Rattus norvegicus B3gnt1, Protein B3gnt1

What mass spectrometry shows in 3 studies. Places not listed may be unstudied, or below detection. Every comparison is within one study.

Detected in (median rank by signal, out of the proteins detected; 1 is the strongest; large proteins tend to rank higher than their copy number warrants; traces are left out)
R28 cells [no. 2900 of 4200 (1 study)]

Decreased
thapsigargin 200 nM (16 h) vs untreated, in rat INS-1E insulinoma cells: 1.6× (n=2)
thapsigargin 200 nM (24 h) vs untreated, in rat INS-1E insulinoma cells: 1.6× (n=2)
3 days of differentiation vs undifferentiated myoblasts, in membrane-enriched fraction of rat L6 myoblast cell line differentiated into myotubes: 1.4× (n=3)
7-day myotubes vs undifferentiated myoblasts, in membrane-enriched fraction of rat L6 myoblast cell line differentiated into myotubes: 1.9× (n=3)